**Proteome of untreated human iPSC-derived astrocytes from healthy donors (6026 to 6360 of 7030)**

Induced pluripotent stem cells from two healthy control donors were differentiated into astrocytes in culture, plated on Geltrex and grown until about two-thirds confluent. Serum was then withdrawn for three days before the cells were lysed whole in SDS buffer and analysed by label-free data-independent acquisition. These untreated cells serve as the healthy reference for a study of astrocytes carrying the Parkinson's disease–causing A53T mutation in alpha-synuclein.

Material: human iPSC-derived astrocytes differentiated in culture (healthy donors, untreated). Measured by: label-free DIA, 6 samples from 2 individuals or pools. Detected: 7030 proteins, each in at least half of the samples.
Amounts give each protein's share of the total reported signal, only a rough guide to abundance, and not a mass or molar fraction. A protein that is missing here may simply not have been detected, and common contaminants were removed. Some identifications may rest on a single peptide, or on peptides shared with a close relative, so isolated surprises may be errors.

SNED1 (Sushi, nidogen and EGF-like domain-containing protein 1): 7.7 ppm; LRRC8C (Volume-regulated anion channel subunit LRRC8C): 7.7 ppm; C18orf21 (UPF0711 protein C18orf21): 7.7 ppm; DGUOK (Deoxyguanosine kinase, mitochondrial): 7.7 ppm; MALSU1 (Mitochondrial assembly of ribosomal large subunit protein 1): 7.7 ppm; MFSD5 (Molybdate-anion transporter): 7.7 ppm; ARHGAP24 (Rho GTPase-activating protein 24): 7.7 ppm; MTMR7/MTMR6 (Phosphatidylinositol-3-phosphate phosphatase MTMR7): 7.6 ppm; TAF2 (Transcription initiation factor TFIID subunit 2): 7.6 ppm; PRMT7 (Protein arginine N-methyltransferase 7): 7.6 ppm; PRKCZ (Protein kinase C zeta type): 7.6 ppm; FLVCR2 (Choline/ethanolamine transporter FLVCR2): 7.6 ppm; SYS1 (Protein SYS1 homolog): 7.6 ppm; DYNC2I1 (Cytoplasmic dynein 2 intermediate chain 1): 7.6 ppm; AGAP1 (Arf-GAP with GTPase, ANK repeat and PH domain-containing protein 1): 7.6 ppm; APOL1 (Apolipoprotein L1): 7.6 ppm; RBM47 (RNA-binding protein 47): 7.6 ppm; SLC39A1 (Zinc transporter ZIP1): 7.6 ppm; TMEM185B (Transmembrane protein 185B): 7.6 ppm; GARRE1 (Granule associated Rac and RHOG effector protein 1): 7.6 ppm; RPIA (Ribose-5-phosphate isomerase): 7.6 ppm; RAI1 (Retinoic acid-induced protein 1): 7.6 ppm; SH3RF1 (E3 ubiquitin-protein ligase SH3RF1): 7.6 ppm; WASHC2C (WASH complex subunit 2C): 7.6 ppm; TNFRSF21 (Tumor necrosis factor receptor superfamily member 21): 7.6 ppm; ATP11B (Phospholipid-transporting ATPase IF): 7.6 ppm; DAPK1 (Death-associated protein kinase 1): 7.6 ppm; RPS19BP1 (Active regulator of SIRT1): 7.6 ppm.
MED24 (Mediator of RNA polymerase II transcription subunit 24): 7.5 ppm; ARHGAP23 (Rho GTPase-activating protein 23): 7.5 ppm; USP46 (Ubiquitin carboxyl-terminal hydrolase 46): 7.5 ppm; LIMK2 (LIM domain kinase 2): 7.5 ppm; FBXL12 (F-box/LRR-repeat protein 12): 7.5 ppm; GABARAPL1 (Gamma-aminobutyric acid receptor-associated protein-like 1): 7.5 ppm; WWP1 (NEDD4-like E3 ubiquitin-protein ligase WWP1): 7.5 ppm; SLC26A11 (Sodium-independent sulfate anion transporter): 7.5 ppm; CTSO (Cathepsin O): 7.5 ppm; TRAPPC2/TRAPPC2B (Trafficking protein particle complex subunit 2): 7.5 ppm; NPEPL1 (Probable aminopeptidase NPEPL1): 7.5 ppm; CENPC (Centromere protein C): 7.5 ppm; MAP2K7 (Dual specificity mitogen-activated protein kinase kinase 7): 7.5 ppm; MLKL (Mixed lineage kinase domain-like protein): 7.5 ppm; PIBF1 (Progesterone-induced-blocking factor 1): 7.5 ppm; MAGEA13P (Putative MAGE domain-containing protein MAGEA13P): 7.5 ppm; DMAC2L (ATP synthase subunit s, mitochondrial): 7.5 ppm; SLC43A3 (Equilibrative nucleobase transporter 1): 7.5 ppm; AEBP1 (Adipocyte enhancer-binding protein 1): 7.5 ppm; NFATC1/NFATC4 (Nuclear factor of activated T-cells, cytoplasmic 1): 7.5 ppm; TBC1D20 (TBC1 domain family member 20): 7.4 ppm; RIC1 (Guanine nucleotide exchange factor subunit RIC1): 7.4 ppm; PRSS12 (Neurotrypsin): 7.4 ppm; NDUFA1 (NADH dehydrogenase [ubiquinone] 1 alpha subcomplex subunit 1): 7.4 ppm; UIMC1 (BRCA1-A complex subunit RAP80): 7.4 ppm; CIC (Protein capicua homolog): 7.4 ppm; SOWAHC (Ankyrin repeat domain-containing protein SOWAHC): 7.4 ppm; TMEM222 (Transmembrane protein 222): 7.4 ppm.
UCKL1 (Uridine-cytidine kinase-like 1): 7.4 ppm; INTS5 (Integrator complex subunit 5): 7.4 ppm; PGK2 (Phosphoglycerate kinase 2): 7.4 ppm; ULK1 (Serine/threonine-protein kinase ULK1): 7.4 ppm; GALNT11 (Polypeptide N-acetylgalactosaminyltransferase 11): 7.4 ppm; NOL4L (Nucleolar protein 4-like): 7.4 ppm; P4HA3 (Prolyl 4-hydroxylase subunit alpha-3): 7.4 ppm; PRKD3/PRKD1/PRKD2 (Serine/threonine-protein kinase D3): 7.3 ppm; TMEM63A (Mechanosensitive cation channel TMEM63A): 7.3 ppm; MTIF3 (Translation initiation factor IF-3, mitochondrial): 7.3 ppm; FASTK (Fas-activated serine/threonine kinase): 7.3 ppm; ANKRD11 (Ankyrin repeat domain-containing protein 11): 7.3 ppm; TRHDE (Thyrotropin-releasing hormone-degrading ectoenzyme): 7.3 ppm; ENTPD5 (Nucleoside diphosphate phosphatase ENTPD5): 7.3 ppm; TUBGCP4 (Gamma-tubulin complex component 4): 7.3 ppm; COL4A6 (Collagen alpha-6(IV) chain): 7.3 ppm; RLIG1 (RNA ligase 1): 7.3 ppm; CTDNEP1 (CTD nuclear envelope phosphatase 1): 7.3 ppm; CYP27A1 (Sterol 26-hydroxylase, mitochondrial): 7.3 ppm; AP5B1 (AP-5 complex subunit beta-1): 7.3 ppm; GCH1 (GTP cyclohydrolase 1): 7.3 ppm; MADD (MAP kinase-activating death domain protein): 7.3 ppm; CXorf38 (Uncharacterized protein CXorf38): 7.3 ppm; USP28 (Ubiquitin carboxyl-terminal hydrolase 28): 7.3 ppm; VEZF1/PATZ1 (Vascular endothelial zinc finger 1): 7.3 ppm; POM121 (Nuclear envelope pore membrane protein POM 121): 7.3 ppm; NABP1/NABP2 (SOSS complex subunit B2): 7.3 ppm; AKAP1 (A-kinase anchor protein 1, mitochondrial): 7.2 ppm.
RNASEH2A (Ribonuclease H2 subunit A): 7.2 ppm; NDUFAF4 (NADH dehydrogenase [ubiquinone] 1 alpha subcomplex assembly factor 4): 7.2 ppm; ZC3HAV1L (Zinc finger CCCH-type antiviral protein 1-like): 7.2 ppm; TMEM167B (Protein kish-B): 7.2 ppm; ZNF281 (Zinc finger protein 281): 7.2 ppm; SLC25A17 (Peroxisomal membrane protein PMP34): 7.2 ppm; CMSS1 (Protein CMSS1): 7.2 ppm; ST3GAL2 (CMP-N-acetylneuraminate-beta-galactosamide-alpha-2,3-sialyltransferase 2): 7.2 ppm; ZKSCAN1 (Zinc finger protein with KRAB and SCAN domains 1): 7.2 ppm; PIH1D1 (PIH1 domain-containing protein 1): 7.1 ppm; DOCK11 (Dedicator of cytokinesis protein 11): 7.1 ppm; POLR3C (DNA-directed RNA polymerase III subunit RPC3): 7.1 ppm; ARHGAP42 (Rho GTPase-activating protein 42): 7.1 ppm; GGA2 (ADP-ribosylation factor-binding protein GGA2): 7.1 ppm; FAM118B (Protein FAM118B): 7.1 ppm; ABTB2 (Ankyrin repeat and BTB/POZ domain-containing protein 2): 7.1 ppm; ZNG1A (Zinc-regulated GTPase metalloprotein activator 1A): 7.1 ppm; ADA2 (Adenosine deaminase 2): 7.1 ppm; NR3C1 (Glucocorticoid receptor): 7.1 ppm; CMTM8 (CKLF-like MARVEL transmembrane domain-containing protein 8): 7.1 ppm; TMEM19 (Transmembrane protein 19): 7.1 ppm; MTMR12 (Myotubularin-related protein 12): 7 ppm; IP6K1 (Inositol hexakisphosphate kinase 1): 7 ppm; SRA1 (Steroid receptor RNA activator 1): 7 ppm; F2RL1 (Proteinase-activated receptor 2): 7 ppm; ITPKB (Inositol-trisphosphate 3-kinase B): 7 ppm; PCBP4 (Poly(rC)-binding protein 4): 7 ppm; KIF1A (Kinesin-like protein KIF1A): 7 ppm.
NR2F2 (COUP transcription factor 2): 7 ppm; NSMCE2 (E3 SUMO-protein ligase NSE2): 7 ppm; POLD3 (DNA polymerase delta subunit 3): 7 ppm; FOXK2 (Forkhead box protein K2): 6.9 ppm; DUS3L (tRNA-dihydrouridine(47) synthase [NAD(P)(+)]-like): 6.9 ppm; MBTPS1 (Membrane-bound transcription factor site-1 protease): 6.9 ppm; DNA2 (DNA replication ATP-dependent helicase/nuclease DNA2): 6.9 ppm; TYSND1 (Peroxisomal leader peptide-processing protease): 6.9 ppm; NUDT18 (8-oxo-dGDP phosphatase NUDT18): 6.9 ppm; CHD9/CHD6/CHD8/… (Chromodomain-helicase-DNA-binding protein 9): 6.9 ppm; WDR4 (tRNA (guanine-N(7)-)-methyltransferase non-catalytic subunit WDR4): 6.9 ppm; MINAR1 (Major intrinsically disordered Notch2-binding receptor 1): 6.9 ppm; PLXDC1 (Plexin domain-containing protein 1): 6.9 ppm; DGKZ (Diacylglycerol kinase zeta): 6.9 ppm; MPO/EPX (Myeloperoxidase): 6.9 ppm; RPAP2 (Putative RNA polymerase II subunit B1 CTD phosphatase RPAP2): 6.9 ppm; ZCCHC8 (Zinc finger CCHC domain-containing protein 8): 6.9 ppm; PRXL2B (Prostamide/prostaglandin F synthase): 6.9 ppm; OPHN1 (Oligophrenin-1): 6.9 ppm; GOLGA1 (Golgin subfamily A member 1): 6.8 ppm; SNAPIN (SNARE-associated protein Snapin): 6.8 ppm; GGA3/GGA2/GGA1 (ADP-ribosylation factor-binding protein GGA3): 6.8 ppm; ANK1 (Ankyrin-1): 6.8 ppm; CWC25 (Pre-mRNA-splicing factor CWC25 homolog): 6.8 ppm; SEC11C (Signal peptidase complex catalytic subunit SEC11C): 6.8 ppm; COL2A1 (Collagen alpha-1(II) chain): 6.8 ppm; CAB39L/CAB39 (Calcium-binding protein 39-like): 6.8 ppm; RP9 (Retinitis pigmentosa 9 protein): 6.8 ppm.
SLC26A6 (Solute carrier family 26 member 6): 6.8 ppm; DMWD (Dystrophia myotonica WD repeat-containing protein): 6.8 ppm; LGALS7 (Galectin-7): 6.8 ppm; PLEKHF2 (Pleckstrin homology domain-containing family F member 2): 6.8 ppm; VAMP5 (Vesicle-associated membrane protein 5): 6.8 ppm; DNLZ (DNL-type zinc finger protein): 6.8 ppm; TFPI (Tissue factor pathway inhibitor): 6.8 ppm; PPP2R3A (Serine/threonine-protein phosphatase 2A regulatory subunit B'' subunit alpha): 6.8 ppm; NR2F6/NR2F1/NR2F2 (Nuclear receptor subfamily 2 group F member 6): 6.8 ppm; GRAMD4 (GRAM domain-containing protein 4): 6.8 ppm; KRIT1 (Krev interaction trapped protein 1): 6.8 ppm; MEX3C (RNA-binding E3 ubiquitin-protein ligase MEX3C): 6.7 ppm; MPV17 (Mitochondrial inner membrane protein Mpv17): 6.7 ppm; GPATCH1 (G patch domain-containing protein 1): 6.7 ppm; MARCHF6 (E3 ubiquitin-protein ligase MARCHF6): 6.7 ppm; DDX55 (ATP-dependent RNA helicase DDX55): 6.7 ppm; DHPS (Deoxyhypusine synthase): 6.7 ppm; SH3BP2 (SH3 domain-binding protein 2): 6.7 ppm; DYRK1A (Dual specificity tyrosine-phosphorylation-regulated kinase 1A): 6.7 ppm; KATNA1/KATNAL1 (Katanin p60 ATPase-containing subunit A1): 6.7 ppm; LCMT2 (tRNA wybutosine-synthesizing protein 4): 6.7 ppm; BCL10 (B-cell lymphoma/leukemia 10): 6.7 ppm; ZBTB21 (Zinc finger and BTB domain-containing protein 21): 6.7 ppm; PAPPA (Pappalysin-1): 6.7 ppm; HINT3 (Adenosine 5'-monophosphoramidase HINT3): 6.7 ppm; LPIN2 (Phosphatidate phosphatase LPIN2): 6.7 ppm; RAB11FIP2 (Rab11 family-interacting protein 2): 6.7 ppm; SHROOM2 (Protein Shroom2): 6.6 ppm.
FAM111B (Serine protease FAM111B): 6.6 ppm; ALG8 (Dolichyl pyrophosphate Glc1Man9GlcNAc2 alpha-1,3-glucosyltransferase): 6.6 ppm; AP1S3 (AP-1 complex subunit sigma-3): 6.6 ppm; UBAC1 (Ubiquitin-associated domain-containing protein 1): 6.6 ppm; B3GNT5 (Lactosylceramide 1,3-N-acetyl-beta-D-glucosaminyltransferase): 6.6 ppm; MIDEAS (Mitotic deacetylase-associated SANT domain protein): 6.6 ppm; NFYA (Nuclear transcription factor Y subunit alpha): 6.6 ppm; NCOA3 (Nuclear receptor coactivator 3): 6.6 ppm; NEGR1 (Neuronal growth regulator 1): 6.6 ppm; FUT11 (GDP-fucose protein O-fucosyltransferase 4): 6.6 ppm; FER1L4 (Fer-1-like protein 4): 6.6 ppm; KIF20A (Kinesin-like protein KIF20A): 6.5 ppm; C9orf78 (Splicing factor C9orf78): 6.5 ppm; IQSEC2 (IQ motif and SEC7 domain-containing protein 2): 6.5 ppm; ORMDL3 (ORM1-like protein 3): 6.5 ppm; CNOT11 (CCR4-NOT transcription complex subunit 11): 6.5 ppm; TOR2A (Torsin-2A): 6.5 ppm; NACC2 (Nucleus accumbens-associated protein 2): 6.5 ppm; KTI12 (Protein KTI12 homolog): 6.5 ppm; TTC4 (Tetratricopeptide repeat protein 4): 6.5 ppm; CDK16 (Cyclin-dependent kinase 16): 6.5 ppm; L1RE1 (LINE-1 retrotransposable element ORF1 protein): 6.5 ppm; GCC1 (GRIP and coiled-coil domain-containing protein 1): 6.5 ppm; SP110 (Sp110 nuclear body protein): 6.5 ppm; NBR1 (Next to BRCA1 gene 1 protein): 6.5 ppm; ABT1 (Activator of basal transcription 1): 6.5 ppm; CA2 (Carbonic anhydrase 2): 6.4 ppm; CFB (Complement factor B): 6.4 ppm.
CD36 (Platelet glycoprotein 4): 6.4 ppm; OLFML3 (Olfactomedin-like protein 3): 6.4 ppm; COL11A2 (Collagen alpha-2(XI) chain): 6.4 ppm; OSBPL7 (Oxysterol-binding protein-related protein 7): 6.4 ppm; NUDT10/NUDT11 (Diphosphoinositol polyphosphate phosphohydrolase 3-alpha): 6.4 ppm; ARL5B (ADP-ribosylation factor-like protein 5B): 6.4 ppm; WDR87 (WD repeat-containing protein 87): 6.4 ppm; CREBBP (CREB-binding protein): 6.4 ppm; RSBN1 (Lysine-specific demethylase 9): 6.4 ppm; CHAF1B (Chromatin assembly factor 1 subunit B): 6.4 ppm; POMT2 (Protein O-mannosyl-transferase 2): 6.4 ppm; NUP42 (Nucleoporin NUP42): 6.3 ppm; CLASRP (CLK4-associating serine/arginine rich protein): 6.3 ppm; ISCA1 (Iron-sulfur cluster assembly 1 homolog, mitochondrial): 6.3 ppm; TMOD2 (Tropomodulin-2): 6.3 ppm; SELENOW (Selenoprotein W): 6.3 ppm; MBD3 (Methyl-CpG-binding domain protein 3): 6.3 ppm; RIT1 (GTP-binding protein Rit1): 6.3 ppm; IBTK (Inhibitor of Bruton tyrosine kinase): 6.3 ppm; MCRIP1 (Mapk-regulated corepressor-interacting protein 1): 6.3 ppm; CORO2A (Coronin-2A): 6.3 ppm; PCMTD1 (Protein-L-isoaspartate O-methyltransferase domain-containing protein 1): 6.3 ppm; MTRR (Methionine synthase reductase): 6.3 ppm; MPP7 (MAGUK p55 subfamily member 7): 6.3 ppm; RPE (Ribulose-phosphate 3-epimerase): 6.3 ppm; SMPDL3A (Cyclic GMP-AMP phosphodiesterase SMPDL3A): 6.3 ppm; ZCCHC9 (Zinc finger CCHC domain-containing protein 9): 6.2 ppm; NAV2 (Neuron navigator 2): 6.2 ppm.
FBLN2 (Fibulin-2): 6.2 ppm; ZMYM2 (Zinc finger MYM-type protein 2): 6.2 ppm; PTPRJ (Receptor-type tyrosine-protein phosphatase eta): 6.2 ppm; DCAF1 (DDB1- and CUL4-associated factor 1): 6.2 ppm; MBOAT2 (Membrane-bound glycerophospholipid O-acyltransferase 2): 6.2 ppm; FAR2 (Fatty acyl-CoA reductase 2): 6.2 ppm; GSTCD (Glutathione S-transferase C-terminal domain-containing protein): 6.2 ppm; ZER1 (Protein zer-1 homolog): 6.2 ppm; CASTOR2/CASTOR1 (Cytosolic arginine sensor for mTORC1 subunit 2): 6.2 ppm; PTP4A1 (Protein tyrosine phosphatase type IVA 1): 6.2 ppm; SF3B5 (Splicing factor 3B subunit 5): 6.1 ppm; RFX5 (DNA-binding protein RFX5): 6.1 ppm; CENPU (Centromere protein U): 6.1 ppm; ANLN (Anillin): 6.1 ppm; GPT2 (Alanine aminotransferase 2): 6.1 ppm; TRIM14 (Tripartite motif-containing protein 14): 6.1 ppm; RGP1 (RAB6A-GEF complex partner protein 2): 6.1 ppm; SYNGR1 (Synaptogyrin-1): 6.1 ppm; NUDT12 (NAD-capped RNA hydrolase NUDT12): 6.1 ppm; TXN2 (Thioredoxin, mitochondrial): 6.1 ppm; MRPL12 (Large ribosomal subunit protein bL12m): 6.1 ppm; ACBD6 (Acyl-CoA-binding domain-containing protein 6): 6.1 ppm; USP30 (Ubiquitin carboxyl-terminal hydrolase 30): 6 ppm; LHFPL2 (LHFPL tetraspan subfamily member 2 protein): 6 ppm; COQ3 (Ubiquinone biosynthesis O-methyltransferase, mitochondrial): 6 ppm; DENND5A (DENN domain-containing protein 5A): 6 ppm; EYA4 (Protein phosphatase EYA4): 6 ppm; CYB5D2 (Neuferricin): 6 ppm.
USP40 (Ubiquitin carboxyl-terminal hydrolase 40): 6 ppm; AS3MT (Arsenite methyltransferase): 6 ppm; GTF2A2 (Transcription initiation factor IIA subunit 2): 6 ppm; RBSN (Rabenosyn-5): 6 ppm; CEP192 (Centrosomal protein of 192 kDa): 6 ppm; PBX1 (Pre-B-cell leukemia transcription factor 1): 6 ppm; ITPKC (Inositol-trisphosphate 3-kinase C): 6 ppm; CASP1 (Caspase-1): 6 ppm; HGH1 (Protein HGH1 homolog): 6 ppm; LETMD1 (LETM1 domain-containing protein 1): 6 ppm; PRKD1 (Serine/threonine-protein kinase D1): 6 ppm; ARSJ (Arylsulfatase J): 6 ppm; CMTM6 (CKLF-like MARVEL transmembrane domain-containing protein 6): 5.9 ppm; NOM1 (Nucleolar MIF4G domain-containing protein 1): 5.9 ppm; TRAF1 (TNF receptor-associated factor 1): 5.9 ppm; BBS9 (Protein PTHB1): 5.9 ppm; SETX (Probable helicase senataxin): 5.9 ppm; LRRC8E (Volume-regulated anion channel subunit LRRC8E): 5.9 ppm; CYP4X1 (Cytochrome P450 4X1): 5.9 ppm; ZNF592 (Zinc finger protein 592): 5.9 ppm; DGKQ (Diacylglycerol kinase theta): 5.9 ppm; CPE (Carboxypeptidase E): 5.9 ppm; FGD1 (FYVE, RhoGEF and PH domain-containing protein 1): 5.9 ppm; FAM193A (Protein FAM193A): 5.9 ppm; GCHFR (GTP cyclohydrolase 1 feedback regulatory protein): 5.9 ppm; CHKA (Choline kinase alpha): 5.9 ppm; SNX19 (Sorting nexin-19): 5.9 ppm; HPCAL1 (Hippocalcin-like protein 1): 5.9 ppm.
CCDC181 (Coiled-coil domain-containing protein 181): 5.9 ppm; MARS2 (Methionine--tRNA ligase, mitochondrial): 5.8 ppm; THTPA (Thiamine-triphosphatase): 5.8 ppm; POMT1 (Protein O-mannosyl-transferase 1): 5.8 ppm; LRRC14 (Leucine-rich repeat-containing protein 14): 5.8 ppm; BUD23 (18S rRNA (guanine-N(7))-methyltransferase): 5.8 ppm; PRUNE2 (Protein prune homolog 2): 5.8 ppm; CDC42EP1 (Cdc42 effector protein 1): 5.8 ppm; KIF23 (Kinesin-like protein KIF23): 5.8 ppm; MX2 (Interferon-induced GTP-binding protein Mx2): 5.8 ppm; ME3 (NADP-dependent malic enzyme, mitochondrial): 5.8 ppm; FBXO6 (F-box only protein 6): 5.8 ppm; RPS6KB2 (Ribosomal protein S6 kinase beta-2): 5.8 ppm; UNC93B1 (Protein unc-93 homolog B1): 5.7 ppm; REEP2 (Receptor expression-enhancing protein 2): 5.7 ppm; TMUB2 (Transmembrane and ubiquitin-like domain-containing protein 2): 5.7 ppm; BNIP2 (BCL2/adenovirus E1B 19 kDa protein-interacting protein 2): 5.7 ppm; SP3 (Transcription factor Sp3): 5.7 ppm; BRD7 (Bromodomain-containing protein 7): 5.7 ppm; NTNG1 (Netrin-G1): 5.7 ppm; ZNF608 (Zinc finger protein 608): 5.7 ppm; KCTD5 (BTB/POZ domain-containing protein KCTD5): 5.7 ppm; TULP3 (Tubby-related protein 3): 5.7 ppm; NFIL3 (Nuclear factor interleukin-3-regulated protein): 5.7 ppm; EPHX4 (Epoxide hydrolase 4): 5.7 ppm; ARHGEF9 (Rho guanine nucleotide exchange factor 9): 5.6 ppm; DAAM1 (Disheveled-associated activator of morphogenesis 1): 5.6 ppm; USP35 (Ubiquitin carboxyl-terminal hydrolase 35): 5.6 ppm.
BBS4 (BBSome complex member BBS4): 5.6 ppm; LATS1 (Serine/threonine-protein kinase LATS1): 5.6 ppm; JMJD8 (JmjC domain-containing protein 8): 5.6 ppm; NAGPA (N-acetylglucosamine-1-phosphodiester alpha-N-acetylglucosaminidase): 5.6 ppm; PCNX3 (Pecanex-like protein 3): 5.6 ppm; TDRD3 (Tudor domain-containing protein 3): 5.6 ppm; SLC7A6 (Y+L amino acid transporter 2): 5.5 ppm; GOLGA6L6 (Golgin subfamily A member 6-like protein 6): 5.5 ppm; MFSD12 (Major facilitator superfamily domain-containing protein 12): 5.5 ppm; NECTIN1 (Nectin-1): 5.5 ppm; ABCA2 (ATP-binding cassette sub-family A member 2): 5.5 ppm; MUCL1 (Mucin-like protein 1): 5.5 ppm; PTS (6-pyruvoyl tetrahydrobiopterin synthase): 5.5 ppm; PLEKHA1 (Pleckstrin homology domain-containing family A member 1): 5.5 ppm; UXT (Protein UXT): 5.5 ppm; KBTBD7 (Kelch repeat and BTB domain-containing protein 7): 5.5 ppm; NFATC2IP (NFATC2-interacting protein): 5.5 ppm; C3orf38 (Uncharacterized protein C3orf38): 5.5 ppm; HYAL2 (Hyaluronidase-2): 5.5 ppm; ORC4 (Origin recognition complex subunit 4): 5.5 ppm; DENND4A (C-myc promoter-binding protein): 5.4 ppm; TRMT61B (tRNA (adenine(58)-N(1))-methyltransferase, mitochondrial): 5.4 ppm; GDPD1 (Lysophospholipase D GDPD1): 5.4 ppm; NFAT5 (Nuclear factor of activated T-cells 5): 5.4 ppm; NCAPG (Condensin complex subunit 3): 5.4 ppm; CTSH (Pro-cathepsin H): 5.4 ppm; ERCC6L (DNA excision repair protein ERCC-6-like): 5.4 ppm.